**C4 – Complement C4, Cavia porcellus**

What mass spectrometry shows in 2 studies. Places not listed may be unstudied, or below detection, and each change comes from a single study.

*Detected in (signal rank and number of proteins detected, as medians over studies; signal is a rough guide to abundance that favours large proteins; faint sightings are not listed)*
- choroid  #54 of 6700 (1 study)
- sclera  #79 of 6100 (1 study)
- cochlea  #180 of 1300 (1 study)
- retina  #3400 of 6600 (1 study)